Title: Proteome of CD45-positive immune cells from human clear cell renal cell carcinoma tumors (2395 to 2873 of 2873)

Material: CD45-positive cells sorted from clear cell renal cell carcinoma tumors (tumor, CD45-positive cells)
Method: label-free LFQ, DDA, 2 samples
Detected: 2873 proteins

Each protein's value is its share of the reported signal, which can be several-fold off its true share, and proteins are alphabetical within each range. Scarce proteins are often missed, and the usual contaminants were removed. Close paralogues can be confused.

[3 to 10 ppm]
ABI1 [Q8IZP0]; ACO1 [P21399]; AKAP8 [O43823]; AKR1C3 [P42330]; ALAD [P13716]; AMPD2 [Q01433]; ANGPTL4 [Q9BY76]; ANKFY1 [Q9P2R3]; ANO10 [Q9NW15]; API5 [Q9BZZ5]; ARFIP1 [P53367]; ARHGEF7 [Q14155]; ATPAF1 [Q5TC12]; ATXN2L [Q8WWM7]; B3GLCT [Q6Y288]; BAG3 [O95817]; BDH2 [Q9BUT1]; BIN1 [O00499].
BPHL [Q86WA6]; C11orf54 [Q9H0W9]; CAB39 [Q9Y376]; CBFB [Q13951]; CCDC12 [Q8WUD4]; CCDC22 [O60826]; CCDC90B [Q9GZT6]; CCDC93 [Q567U6]; CD46 [P15529]; CD5 [P06127]; CD93 [Q9NPY3]; CDV3 [Q9UKY7]; CENPV [Q7Z7K6]; CFB [P00751]; CHMP2B [Q9UQN3]; CLN5 [O75503]; COL18A1 [P39060]; COMTD1 [Q86VU5].
COPS8 [Q99627]; CPNE1 [Q99829]; CPNE2 [Q96FN4]; CPSF1 [Q10570]; CRIP1 [P50238]; CRKL [P46109]; CTBS [Q01459]; CUL4A [Q13619]; DCTN4 [Q9UJW0]; DDB2 [Q92466]; DDX3Y [O15523]; DDX41 [Q9UJV9]; DERA [Q9Y315]; DERL1 [Q9BUN8]; DHODH [Q02127]; DNAJC11 [Q9NVH1]; DNAJC9 [Q8WXX5]; DOK2 [O60496].
DYNLT3 [P51808]; EIF4G2 [P78344]; ELMOD2 [Q8IZ81]; EMC2 [Q15006]; EPB42 [P16452]; EPS15L1 [Q9UBC2]; ERLEC1 [Q96DZ1]; F12 [P00748]; FAH [P16930]; FARSA [Q9Y285]; FCGRT [P55899]; FHL3 [Q13643]; FKBP11 [Q9NYL4]; FKBP9 [O95302]; FMR1 [Q06787]; FNBP1 [Q96RU3]; FRG1 [Q14331]; FTCD [O95954].
FYB1 [O15117]; GAK [O14976]; GALNT2 [Q10471]; GBA1 [P04062]; GDAP1 [Q8TB36]; GFM2 [Q969S9]; GIGYF2 [Q6Y7W6]; GLA [P06280]; GMIP [Q9P107]; GMPPB [Q9Y5P6]; GNA11 [P29992]; GOLGB1 [Q14789]; GOLIM4 [O00461]; GOT1 [P17174]; GSTZ1 [O43708]; GUSB [P08236]; HAO2 [Q9NYQ3]; HDAC3 [O15379].
HDGFL2 [Q7Z4V5]; HGFAC [Q04756]; HM13 [Q8TCT9]; HNRNPLL [Q8WVV9]; HRAS/NRAS [P01112]; HTRA2 [O43464]; IFIT3 [O14879]; IGFBP7 [Q16270]; IK [Q13123]; INF2 [Q27J81]; INTS13 [Q9NVM9]; IRAK3 [Q9Y616]; ITGA5 [P08648]; JUNB [P17275]; KDM1A [O60341]; KYAT3 [Q6YP21]; LILRB2 [Q8N423]; LYRM4 [Q9HD34].
MAT2B [Q9NZL9]; MCEE [Q96PE7]; MCU [Q8NE86]; METAP1 [P53582]; MGAT1 [P26572]; MGMT [P16455]; MICU2 [Q8IYU8]; MLYCD [O95822]; MMP25 [Q9NPA2]; MPI [P34949]; MRPL19 [P49406]; MRPL40 [Q9NQ50]; MRPL41 [Q8IXM3]; MRPL50 [Q8N5N7]; MRPS26 [Q9BYN8]; MRPS28 [Q9Y2Q9]; MRPS31 [Q92665]; MRPS9 [P82933].
MSRB2 [Q9Y3D2]; MTA1 [Q13330]; MYG1 [Q9HB07]; MYO1B [O43795]; MYO5A [Q9Y4I1]; NAE1 [Q13564]; NDRG2 [Q9UN36]; NFATC2 [Q13469]; NIBAN2 [Q96TA1]; NIP7 [Q9Y221]; NLN [Q9BYT8]; NOL9 [Q5SY16]; NRIP2 [Q9BQI9]; NUP37 [Q8NFH4]; NUP85 [Q9BW27]; OAS2 [P29728]; ODF2 [Q5BJF6]; OLR1 [P78380].
ORM2 [P19652]; ORMDL1/ORMDL2/ORMDL3 [Q9P0S3]; OSBP [P22059]; OSBPL8 [Q9BZF1]; P3H1 [Q32P28]; PALM2AKAP2 [Q9Y2D5]; PARVA [Q9NVD7]; PEX14 [O75381]; PGP [A6NDG6]; PIK3AP1 [Q6ZUJ8]; PIK3R1 [P27986]; PITPNB [P48739]; PLTP [P55058]; PMM2 [O15305]; PNPO [Q9NVS9]; PNPT1 [Q8TCS8]; POGLUT1 [Q8NBL1]; POLDIP2 [Q9Y2S7].
POLDIP3 [Q9BY77]; POLR2H [P52434]; POLR2I [P36954]; PPIH [O43447]; PRKAA1 [Q13131]; PRPF38B [Q5VTL8]; PTCD3 [Q96EY7]; PTPRB/PTPRO [P23467]; PTX3 [P26022]; PYURF [Q96I23]; RAB9A [P51151]; RAI14 [Q9P0K7]; RASAL3 [Q86YV0]; RASGRP2 [Q7LDG7]; RAVER1 [Q8IY67]; RBBP5 [Q15291]; RBM12B [Q8IXT5]; RCC1L [Q96I51].
RCSD1 [Q6JBY9]; RDH14 [Q9HBH5]; RENBP [P51606]; RFTN1 [Q14699]; RNF123 [Q5XPI4]; RNF20 [Q5VTR2]; RNMT [O43148]; RTF1 [Q92541]; SCPEP1 [Q9HB40]; SCRIB [Q14160]; SDHAF2 [Q9NX18]; SEC11A [P67812]; SEC14L4/SEC14L6 [Q9UDX3]; SEC23B [Q15437]; SEC24B [O95487]; SEC61G [P60059]; SELENOH [Q8IZQ5]; SELENOP [P49908].
SERPINB8 [P50452]; SH3BP1 [Q9Y3L3]; SIN3A [Q96ST3]; SLC43A2 [Q8N370]; SLC44A2 [Q8IWA5]; SMARCB1 [Q12824]; SORL1 [Q92673]; SP3 [Q02447]; SPG21 [Q9NZD8]; SPR [P35270]; SPTBN2 [O15020]; SQSTM1 [Q13501]; SRP54 [P61011]; SRP68 [Q9UHB9]; STAT6 [P42226]; STXBP3 [O00186]; SUN1 [O94901]; SUPV3L1 [Q8IYB8].
SWAP70 [Q9UH65]; SYNE3 [Q6ZMZ3]; SYNJ2BP [P57105]; SYNPO [Q8N3V7]; TAX1BP3 [O14907]; TBC1D15 [Q8TC07]; TBRG4 [Q969Z0]; TERF2IP [Q9NYB0]; TFEB/MITF/TFE3 [P19484]; TGOLN2 [O43493]; THOC1 [Q96FV9]; THOC3 [Q96J01]; THOC5 [Q13769]; TLR7 [Q9NYK1]; TM9SF4 [Q92544]; TMEM192 [Q8IY95]; TMLHE [Q9NVH6]; TNS3 [Q68CZ2].
TOLLIP [Q9H0E2]; TOMM20 [Q15388]; TPD52 [P55327]; UBA7 [P41226]; UBXN4 [Q92575]; UGDH [O60701]; UGT2A3 [Q6UWM9]; UMPS [P11172]; UNC93B1 [Q9H1C4]; UQCC2 [Q9BRT2]; UQCR10 [Q9UDW1]; VAC14 [Q08AM6]; VAMP7 [P51809]; VCAN [P13611]; VPS25 [Q9BRG1]; VPS35L [Q7Z3J2]; WASHC2C/WASHC2A [Q9Y4E1]; WBP2 [Q969T9].
WDR26 [Q9H7D7]; WDR82 [Q6UXN9]; XRN2 [Q9H0D6]; YLPM1 [P49750]; YTHDF1/YTHDF3 [Q9BYJ9]; ZC3H14 [Q6PJT7].

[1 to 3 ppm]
AARS2 [Q5JTZ9]; ACAD11 [Q709F0]; ACBD3 [Q9H3P7]; ACP5 [P13686]; ALDH1L2 [Q3SY69]; AMN [Q9BXJ7]; AQP1 [P29972]; ARHGAP17 [Q68EM7]; ARHGAP4 [P98171]; ASMTL [O95671]; ATP2B1 [P20020]; ATP6AP2 [O75787]; BAG5 [Q9UL15]; BCS1L [Q9Y276]; BOP1 [Q14137]; BRD4 [O60885]; CAMK1 [Q14012]; CD2AP [Q9Y5K6]; CD4 [P01730]; CDC73 [Q6P1J9]; CDIPT [O14735]; CHCHD6 [Q9BRQ6]; CLASP1 [Q7Z460]; CMAS [Q8NFW8]; CNPY4 [Q8N129]; COL6A2 [P12110]; COPG2 [Q9UBF2]; COPS7A [Q9UBW8]; COQ6 [Q9Y2Z9].
CPSF3 [Q9UKF6]; CRNKL1 [Q9BZJ0]; CROT [Q9UKG9]; CSNK1A1/CSNK1A1L [P48729]; CTNNBL1 [Q8WYA6]; CTR9 [Q6PD62]; CUL5 [Q93034]; DAGLB [Q8NCG7]; DCTN5 [Q9BTE1]; DDRGK1 [Q96HY6]; DDX50 [Q9BQ39]; DENND10/DENND10P1 [Q8TCE6]; DOCK4 [Q8N1I0]; DPP9 [Q86TI2]; EDC4 [Q6P2E9]; EEFSEC [P57772]; EIF5 [P55010]; EPDR1 [Q9UM22]; EXOC3L2 [Q2M3D2]; FARP1 [Q9Y4F1]; FCHO2 [Q0JRZ9]; FES [P07332]; FXR1 [P51114]; GABPA [Q06546]; GALT [P07902]; GGA1/GGA2/GGA3 [Q9UJY5]; GMPS [P49915]; GOSR2 [O14653]; GPD1L [Q8N335].
GTF3C4 [Q9UKN8]; GTPBP4 [Q9BZE4]; HDHD2 [Q9H0R4]; HEATR1 [Q9H583]; HERC4 [Q5GLZ8]; HIGD1A [Q9Y241]; HINT3 [Q9NQE9]; HLA-E [P13747]; HMGN5 [P82970]; HOOK3 [Q86VS8]; HS1BP3 [Q53T59]; IDS [P22304]; IPO7 [O95373]; IPO9 [Q96P70]; KBTBD11 [O94819]; KXD1 [Q9BQD3]; LMCD1 [Q9NZU5]; LOXL2 [Q9Y4K0]; LPCAT1 [Q8NF37]; LRRC25 [Q8N386]; MAGT1 [Q9H0U3]; MBD1 [Q9UIS9]; MCAM [P43121]; MDC1 [Q14676]; MFAP4 [P55083]; MGST1 [P10620]; MRPL21 [Q7Z2W9]; MRPL4 [Q9BYD3]; MRPS16 [Q9Y3D3].
MRPS27 [Q92552]; MT-ND4 [P03905]; MTIF3 [Q9H2K0]; MYBBP1A [Q9BQG0]; MYEF2 [Q9P2K5]; NARS2 [Q96I59]; NCBP1 [Q09161]; NIPBL [Q6KC79]; NMT1/NMT2 [P30419]; NPEPL1 [Q8NDH3]; NPL [Q9BXD5]; NUBP1 [P53384]; NUP205 [Q92621]; NXF1 [Q9UBU9]; OGFR [Q9NZT2]; OVCA2 [Q8WZ82]; PAPSS1 [O43252]; PARP14 [Q460N5]; PBLD [P30039]; PCBD2 [Q9H0N5]; PDCD4 [Q53EL6]; PEF1 [Q9UBV8]; PELP1 [Q8IZL8]; PIGT [Q969N2]; PIP4K2C [Q8TBX8]; PLAA [Q9Y263]; PLD3 [Q8IV08]; PNKD [Q8N490]; PNPLA6 [Q8IY17].
POLR2J3/POLR2J2/POLR2J [Q9H1A7]; PPIL3 [Q9H2H8]; PPM1F [P49593]; PPP6R3 [Q5H9R7]; PRKAB1 [Q9Y478]; PRPS2 [P11908]; PTPRE [P23469]; PYCR2/PYCR1 [Q96C36]; QRICH1 [Q2TAL8]; RAB27B [O00194]; RAB3GAP1 [Q15042]; RAB4B [P61018]; RANBP3 [Q9H6Z4]; RAP1GAP2 [Q684P5]; RBM28 [Q9NW13]; RETREG3 [Q86VR2]; RGS19 [P49795]; RHOB [P62745]; S100A1 [P23297]; SAP30BP [Q9UHR5]; SCAF8/SCAF4 [Q9UPN6]; SCLY [Q96I15]; SELENOM [Q8WWX9]; SFXN2 [Q96NB2]; SH3GL1 [Q99961]; SIRT3 [Q9NTG7]; SLC27A2 [O14975]; SLC27A3 [Q5K4L6]; SLC9A9 [Q8IVB4].
SNAP29 [O95721]; SORBS1 [Q9BX66]; SORBS3 [O60504]; SPAG9 [O60271]; SPATA20 [Q8TB22]; SRBD1 [Q8N5C6]; STAG2 [Q8N3U4]; STAM2 [O75886]; STX11 [O75558]; SYMPK [Q92797]; TAF6 [P49848]; TAOK3 [Q9H2K8]; TBC1D10C [Q8IV04]; TGFB1 [P01137]; TGFB1I1 [O43294]; THEM4 [Q5T1C6]; THEM6 [Q8WUY1]; THOC2 [Q8NI27]; TIMM10B [Q9Y5J6]; TMEM126A [Q9H061]; TOR1B [O14657]; TSG101 [Q99816]; UBAP2L [Q14157]; UBXN6 [Q9BZV1]; UFC1 [Q9Y3C8]; UFD1 [Q92890]; UTP15 [Q8TED0]; UTP4 [Q969X6]; VAMP5 [O95183].
VEZF1 [Q14119]; VIRMA [Q69YN4]; VPS28 [Q9UK41]; VPS36 [Q86VN1]; VPS45 [Q9NRW7]; VWA8 [A3KMH1]; WASHC3 [Q9Y3C0]; WASHC5 [Q12768]; WDR36 [Q8NI36]; ZC3H4 [Q9UPT8]; ZCCHC8 [Q6NZY4]; ZFPL1 [O95159]; ZMYND11 [Q15326]; ZNF638 [Q14966].

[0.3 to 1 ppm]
ADA [P00813]; AFG1L [Q8WV93]; AHCTF1 [Q8WYP5]; AQR [O60306]; ATRX [P46100]; CDK11A/CDK11B [Q9UQ88]; CHAMP1 [Q96JM3]; D2HGDH [Q8N465]; DIDO1 [Q9BTC0]; EIF3D [O15371]; EXOC2 [Q96KP1]; GCAT [O75600]; NDUFAF7 [Q7L592]; NOC3L [Q8WTT2]; NT5DC3 [Q86UY8]; PAXBP1 [Q9Y5B6]; PDK4 [Q16654]; RAB44 [Q7Z6P3]; RFC1 [P35251]; SCYL2 [Q6P3W7]; STUB1 [Q9UNE7]; SUGP1 [Q8IWZ8]; UBE2L6 [O14933]; UBP1/TFCP2 [Q9NZI7]; UBXN1 [Q04323]; VCPIP1 [Q96JH7]; VPS41 [P49754].
WASH3P/WASH2P/WASHC1 [C4AMC7]; WDFY4 [Q6ZS81]; WDR12 [Q9GZL7]; ZMYND8 [Q9ULU4].

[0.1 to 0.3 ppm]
FBXO7 [Q9Y3I1]; WDR11 [Q9BZH6].